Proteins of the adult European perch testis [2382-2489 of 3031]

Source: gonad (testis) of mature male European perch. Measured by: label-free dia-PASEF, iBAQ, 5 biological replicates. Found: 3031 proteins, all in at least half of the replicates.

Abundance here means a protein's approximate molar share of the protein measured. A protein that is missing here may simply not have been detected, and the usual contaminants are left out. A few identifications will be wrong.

{"rank": 2382, "id": "A0A6A5F9X9", "protein name": "HMG box domain-containing protein", "abundance (ppm)": 9.7, "detected in": "5/5"}
{"rank": 2383, "id": "PFLUV_G00068160", "protein name": "Poly [ADP-ribose] polymerase", "abundance (ppm)": 9.7, "detected in": "5/5"}
{"rank": 2384, "id": "A0A6A5E8B1", "protein name": "Mitogen-activated protein kinase kinase kinase kinase", "abundance (ppm)": 9.7, "detected in": "5/5"}
{"rank": 2385, "id": "EPR50_G00227450", "protein name": "SAM domain-containing protein", "abundance (ppm)": 9.7, "detected in": "5/5"}
{"rank": 2386, "id": "A0A6A5FJ28", "protein name": "10-formyltetrahydrofolate dehydrogenase", "abundance (ppm)": 9.7, "detected in": "5/5"}
{"rank": 2387, "id": "EPR50_G00080960", "protein name": "Calcium-transporting ATPase", "abundance (ppm)": 9.7, "detected in": "5/5"}
{"rank": 2388, "id": "A0A484CQ49", "protein name": "Uncharacterized protein", "abundance (ppm)": 9.6, "detected in": "4/5"}
{"rank": 2389, "id": "A0A484D412", "protein name": "VPS9 domain-containing protein", "abundance (ppm)": 9.6, "detected in": "5/5"}
{"rank": 2390, "id": "A0A6A5ETV8", "protein name": "Myomesin-2", "abundance (ppm)": 9.6, "detected in": "5/5"}
{"rank": 2391, "id": "EPR50_G00136910", "protein name": "PH domain-containing protein", "abundance (ppm)": 9.6, "detected in": "5/5"}
{"rank": 2392, "id": "PFLUV_G00272540", "protein name": "Large ribosomal subunit protein eL31", "abundance (ppm)": 9.6, "detected in": "5/5"}
{"rank": 2393, "id": "A0A6A5EY01", "protein name": "DNA polymerase subunit gamma-1", "abundance (ppm)": 9.6, "detected in": "5/5"}
{"rank": 2394, "id": "A0A6A5DV91", "protein name": "Rap-GAP domain-containing protein", "abundance (ppm)": 9.6, "detected in": "5/5"}
{"rank": 2395, "id": "A0A6A5F625", "protein name": "Uncharacterized protein", "abundance (ppm)": 9.6, "detected in": "5/5"}
{"rank": 2396, "id": "A0A6A5EUS2", "protein name": "FYVE and coiled-coil domain-containing protein 1", "abundance (ppm)": 9.6, "detected in": "5/5"}
{"rank": 2397, "id": "A0A484DNM0", "protein name": "RNA helicase", "abundance (ppm)": 9.6, "detected in": "5/5"}
{"rank": 2398, "id": "PFLUV_G00201300", "protein name": "Prion protein b", "abundance (ppm)": 9.6, "detected in": "3/5"}
{"rank": 2399, "id": "EPR50_G00019530", "protein name": "SH3 domain-containing protein", "abundance (ppm)": 9.6, "detected in": "5/5"}
{"rank": 2400, "id": "A0A6A5EGX5", "protein name": "CAP-Gly domain-containing protein", "abundance (ppm)": 9.6, "detected in": "4/5"}
{"rank": 2401, "id": "PFLUV_G00270700", "protein name": "C2H2-type domain-containing protein", "abundance (ppm)": 9.5, "detected in": "5/5"}
{"rank": 2402, "id": "PFLUV_G00120570", "protein name": "G protein-regulated inducer of neurite outgrowth C-terminal domain-containing protein", "abundance (ppm)": 9.5, "detected in": "3/5"}
{"rank": 2403, "id": "A0A484C634", "protein name": "HECT-type E3 ubiquitin transferase", "abundance (ppm)": 9.5, "detected in": "5/5"}
{"rank": 2404, "id": "A0A484D389", "protein name": "Enhancer of mRNA-decapping protein 4", "abundance (ppm)": 9.5, "detected in": "5/5"}
{"rank": 2405, "id": "PFLUV_G00236420", "protein name": "CAP-Gly domain-containing protein", "abundance (ppm)": 9.5, "detected in": "4/5"}
{"rank": 2406, "id": "A0A6A5F117", "protein name": "HMG box domain-containing protein", "abundance (ppm)": 9.5, "detected in": "5/5"}
{"rank": 2407, "id": "PFLUV_G00032680", "protein name": "RFX-type winged-helix domain-containing protein", "abundance (ppm)": 9.5, "detected in": "5/5"}
{"rank": 2408, "id": "EPR50_G00160740", "protein name": "HP domain-containing protein", "abundance (ppm)": 9.5, "detected in": "4/5"}
{"rank": 2409, "id": "PFLUV_G00098640", "protein name": "Glycoside hydrolase family 65 central catalytic domain-containing protein", "abundance (ppm)": 9.4, "detected in": "5/5"}
{"rank": 2410, "id": "EPR50_G00104170", "protein name": "Arf-GAP with Rho-GAP domain, ANK repeat and PH domain-containing protein 3", "abundance (ppm)": 9.4, "detected in": "5/5"}
{"rank": 2411, "id": "A0A6A5E852", "protein name": "LIM zinc-binding domain-containing protein", "abundance (ppm)": 9.4, "detected in": "5/5"}
{"rank": 2412, "id": "A0A6A5ECS3", "protein name": "WD repeat-containing protein 44", "abundance (ppm)": 9.4, "detected in": "4/5"}
{"rank": 2413, "id": "A0A484CNU3", "protein name": "Phosphatidic acid phosphatase type 2/haloperoxidase domain-containing protein", "abundance (ppm)": 9.4, "detected in": "4/5"}
{"rank": 2414, "id": "A0A6A5EE97", "protein name": "C2H2-type domain-containing protein", "abundance (ppm)": 9.4, "detected in": "5/5"}
{"rank": 2415, "id": "A0A484DF01", "protein name": "Peptidase M12B domain-containing protein", "abundance (ppm)": 9.4, "detected in": "5/5"}
{"rank": 2416, "id": "A0A484C9P4", "protein name": "C2H2-type domain-containing protein", "abundance (ppm)": 9.4, "detected in": "4/5"}
{"rank": 2417, "id": "A0A6A5EU21", "protein name": "UDENN domain-containing protein", "abundance (ppm)": 9.4, "detected in": "5/5"}
{"rank": 2418, "id": "A0A6A5EZS5", "protein name": "Cullin family profile domain-containing protein", "abundance (ppm)": 9.4, "detected in": "5/5"}
{"rank": 2419, "id": "EPR50_G00178120", "protein name": "Non-specific protein-tyrosine kinase", "abundance (ppm)": 9.4, "detected in": "5/5"}
{"rank": 2420, "id": "A0A484C3W9", "protein name": "DUF255 domain-containing protein", "abundance (ppm)": 9.4, "detected in": "4/5"}
{"rank": 2421, "id": "A0A484D367", "protein name": "Bicaudal D homolog 1a", "abundance (ppm)": 9.4, "detected in": "4/5"}
{"rank": 2422, "id": "A0A6A5FKV4", "protein name": "Transcription factor E2F8", "abundance (ppm)": 9.4, "detected in": "5/5"}
{"rank": 2423, "id": "A0A6A5EF42", "protein name": "Dynein axonemal intermediate chain 7", "abundance (ppm)": 9.3, "detected in": "3/5"}
{"rank": 2424, "id": "A0A484CUD3", "protein name": "Nucleoprotein TPR", "abundance (ppm)": 9.3, "detected in": "5/5"}
{"rank": 2425, "id": "A0A6A5FNZ1", "protein name": "Centromere protein F", "abundance (ppm)": 9.3, "detected in": "5/5"}
{"rank": 2426, "id": "PFLUV_G00159570", "protein name": "Fibrillar collagen NC1 domain-containing protein", "abundance (ppm)": 9.3, "detected in": "4/5"}
{"rank": 2427, "id": "PFLUV_G00180590", "protein name": "SAM domain-containing protein", "abundance (ppm)": 9.3, "detected in": "5/5"}
{"rank": 2428, "id": "A0A6A5ED44", "protein name": "non-specific serine/threonine protein kinase", "abundance (ppm)": 9.3, "detected in": "4/5"}
{"rank": 2429, "id": "A0A6A5DZF7", "protein name": "Calponin-homology (CH) domain-containing protein", "abundance (ppm)": 9.3, "detected in": "5/5"}
{"rank": 2430, "id": "EPR50_G00213900", "protein name": "Phosphodiesterase", "abundance (ppm)": 9.3, "detected in": "5/5"}
{"rank": 2431, "id": "A0A6A5FKG4", "protein name": "procollagen-proline 3-dioxygenase", "abundance (ppm)": 9.3, "detected in": "5/5"}
{"rank": 2432, "id": "PFLUV_G00146390", "protein name": "Synaptotagmin-like protein 5", "abundance (ppm)": 9.3, "detected in": "4/5"}
{"rank": 2433, "id": "A0A6A5EZ54", "protein name": "Rho GTPase-activating protein 7", "abundance (ppm)": 9.3, "detected in": "5/5"}
{"rank": 2434, "id": "EPR50_G00114630", "protein name": "Poly [ADP-ribose] polymerase", "abundance (ppm)": 9.3, "detected in": "5/5"}
{"rank": 2435, "id": "A0A484C199", "protein name": "Ion transport domain-containing protein", "abundance (ppm)": 9.3, "detected in": "5/5"}
{"rank": 2436, "id": "A0A6A5EQ34", "protein name": "Heat shock 70 kDa protein 12A", "abundance (ppm)": 9.2, "detected in": "4/5"}
{"rank": 2437, "id": "A0A484D327", "protein name": "DNA damage-binding protein 2", "abundance (ppm)": 9.2, "detected in": "5/5"}
{"rank": 2438, "id": "A0A484DQW2", "protein name": "proton-translocating NAD(P)(+) transhydrogenase", "abundance (ppm)": 9.2, "detected in": "5/5"}
{"rank": 2439, "id": "A0A484DIC9", "protein name": "Rho guanine nucleotide exchange factor 12", "abundance (ppm)": 9.2, "detected in": "5/5"}
{"rank": 2440, "id": "PFLUV_G00213720", "protein name": "Utrophin", "abundance (ppm)": 9.2, "detected in": "5/5"}
{"rank": 2441, "id": "A0A6A5E283", "protein name": "J domain-containing protein", "abundance (ppm)": 9.2, "detected in": "5/5"}
{"rank": 2442, "id": "A0A484CI01", "protein name": "ARID domain-containing protein", "abundance (ppm)": 9.2, "detected in": "5/5"}
{"rank": 2443, "id": "A0A6A5FIK0", "protein name": "Solute carrier family 12 member 5a", "abundance (ppm)": 9.2, "detected in": "4/5"}
{"rank": 2444, "id": "EPR50_G00034610", "protein name": "Fibrinogen C-terminal domain-containing protein", "abundance (ppm)": 9.2, "detected in": "3/5"}
{"rank": 2445, "id": "A0A6A5FLN3", "protein name": "Collagen type II alpha 1 chain", "abundance (ppm)": 9.2, "detected in": "5/5"}
{"rank": 2446, "id": "A0A6A5FLX2", "protein name": "Rootletin-like coiled-coil domain-containing protein", "abundance (ppm)": 9.2, "detected in": "5/5"}
{"rank": 2447, "id": "A0A484DAU4", "protein name": "Transmembrane protein 132D", "abundance (ppm)": 9.2, "detected in": "4/5"}
{"rank": 2448, "id": "A0A6A5E5A4", "protein name": "Laminin G domain-containing protein", "abundance (ppm)": 9.2, "detected in": "5/5"}
{"rank": 2449, "id": "A0A484CQ27", "protein name": "Rho-associated protein kinase", "abundance (ppm)": 9.2, "detected in": "5/5"}
{"rank": 2450, "id": "A0A6A5EU56", "protein name": "E3 ubiquitin-protein ligase UHRF1", "abundance (ppm)": 9.2, "detected in": "5/5"}
{"rank": 2451, "id": "A0A6A5ELV2", "protein name": "Kinesin motor domain-containing protein", "abundance (ppm)": 9.2, "detected in": "5/5"}
{"rank": 2452, "id": "A0A6A5FRS8", "protein name": "phosphatidylinositol-3,4-bisphosphate 4-phosphatase", "abundance (ppm)": 9.2, "detected in": "5/5"}
{"rank": 2453, "id": "EPR50_G00132760", "protein name": "RNA helicase", "abundance (ppm)": 9.2, "detected in": "5/5"}
{"rank": 2454, "id": "EPR50_G00038320", "protein name": "receptor protein-tyrosine kinase", "abundance (ppm)": 9.2, "detected in": "5/5"}
{"rank": 2455, "id": "EPR50_G00056750", "protein name": "non-specific serine/threonine protein kinase", "abundance (ppm)": 9.1, "detected in": "5/5"}
{"rank": 2456, "id": "A0A484CP39", "protein name": "Neurocan core protein", "abundance (ppm)": 9.1, "detected in": "3/5"}
{"rank": 2457, "id": "A0A6A5F292", "protein name": "Cation-transporting P-type ATPase N-terminal domain-containing protein", "abundance (ppm)": 9.1, "detected in": "5/5"}
{"rank": 2458, "id": "EPR50_G00082290", "protein name": "SEC7 domain-containing protein", "abundance (ppm)": 9.1, "detected in": "5/5"}
{"rank": 2459, "id": "A0A6A5E3E9", "protein name": "Unconventional myosin-X", "abundance (ppm)": 9.1, "detected in": "5/5"}
{"rank": 2460, "id": "PFLUV_G00223490", "protein name": "RRM domain-containing protein", "abundance (ppm)": 9.1, "detected in": "5/5"}
{"rank": 2461, "id": "A0A6A5E4Z1", "protein name": "Polycystin-1-like", "abundance (ppm)": 9.1, "detected in": "5/5"}
{"rank": 2462, "id": "EPR50_G00239050", "protein name": "Cortactin-binding protein-2 N-terminal domain-containing protein", "abundance (ppm)": 9.1, "detected in": "5/5"}
{"rank": 2463, "id": "PFLUV_G00002640", "protein name": "Aminopeptidase puromycin sensitive", "abundance (ppm)": 9.1, "detected in": "3/5"}
{"rank": 2464, "id": "PFLUV_G00210150", "protein name": "Kinesin motor domain-containing protein", "abundance (ppm)": 9.1, "detected in": "5/5"}
{"rank": 2465, "id": "PFLUV_G00102520", "protein name": "Protein kinase domain-containing protein", "abundance (ppm)": 9.1, "detected in": "5/5"}
{"rank": 2466, "id": "A0A484CV92", "protein name": "Dedicator of cytokinesis protein 9", "abundance (ppm)": 9.1, "detected in": "5/5"}
{"rank": 2467, "id": "PFLUV_G00029300", "protein name": "C2 domain-containing protein", "abundance (ppm)": 9.1, "detected in": "4/5"}
{"rank": 2468, "id": "A0A484C1L2", "protein name": "BRCT domain-containing protein", "abundance (ppm)": 9.1, "detected in": "5/5"}
{"rank": 2469, "id": "PFLUV_G00218730", "protein name": "Cullin family profile domain-containing protein", "abundance (ppm)": 9, "detected in": "5/5"}
{"rank": 2470, "id": "A0A484CER5", "protein name": "Tubby C-terminal domain-containing protein", "abundance (ppm)": 9, "detected in": "4/5"}
{"rank": 2471, "id": "PFLUV_G00121500", "protein name": "RING-type E3 ubiquitin transferase", "abundance (ppm)": 9, "detected in": "4/5"}
{"rank": 2472, "id": "EPR50_G00088230", "protein name": "Kinesin-like protein", "abundance (ppm)": 9, "detected in": "5/5"}
{"rank": 2473, "id": "EPR50_G00190060", "protein name": "Laminin subunit alpha-2", "abundance (ppm)": 9, "detected in": "5/5"}
{"rank": 2474, "id": "EPR50_G00109430", "protein name": "LIM zinc-binding domain-containing protein", "abundance (ppm)": 9, "detected in": "5/5"}
{"rank": 2475, "id": "EPR50_G00222070", "protein name": "PDZ domain-containing protein", "abundance (ppm)": 9, "detected in": "5/5"}
{"rank": 2476, "id": "EPR50_G00222500", "protein name": "Rho GTPase-activating protein 29", "abundance (ppm)": 9, "detected in": "4/5"}
{"rank": 2477, "id": "A0A6A5F366", "protein name": "Tensin-3-like", "abundance (ppm)": 9, "detected in": "5/5"}
{"rank": 2478, "id": "PFLUV_G00148940", "protein name": "Trichohyalin-like", "abundance (ppm)": 9, "detected in": "4/5"}
{"rank": 2479, "id": "PFLUV_G00231800", "protein name": "ELK domain-containing protein", "abundance (ppm)": 9, "detected in": "4/5"}
{"rank": 2480, "id": "A0A6A5EZN6", "protein name": "Microtubule-actin cross-linking factor 1-like", "abundance (ppm)": 8.9, "detected in": "5/5"}
{"rank": 2481, "id": "A0A484DPB3", "protein name": "DNA replication ATP-dependent helicase/nuclease", "abundance (ppm)": 8.9, "detected in": "5/5"}
{"rank": 2482, "id": "A0A6A5EPS7", "protein name": "Strawberry notch AAA domain-containing protein", "abundance (ppm)": 8.9, "detected in": "5/5"}
{"rank": 2483, "id": "A0A6A5EJM9", "protein name": "DNA polymerase zeta catalytic subunit", "abundance (ppm)": 8.9, "detected in": "5/5"}
{"rank": 2484, "id": "A0A484BYG6", "protein name": "DNA annealing helicase and endonuclease ZRANB3", "abundance (ppm)": 8.9, "detected in": "5/5"}
{"rank": 2485, "id": "PFLUV_G00179710", "protein name": "Mannose receptor, C type 2", "abundance (ppm)": 8.9, "detected in": "5/5"}
{"rank": 2486, "id": "PFLUV_G00063920", "protein name": "Proprotein convertase subtilisin/kexin type 1 inhibitor, like", "abundance (ppm)": 8.9, "detected in": "3/5"}
{"rank": 2487, "id": "A0A484D935", "protein name": "Protein 4.1", "abundance (ppm)": 8.9, "detected in": "5/5"}
{"rank": 2488, "id": "A0A6A5DQJ5", "protein name": "HTH La-type RNA-binding domain-containing protein", "abundance (ppm)": 8.8, "detected in": "4/5"}
{"rank": 2489, "id": "A0A484DDN8", "protein name": "Peptidase C80 domain-containing protein", "abundance (ppm)": 8.8, "detected in": "5/5"}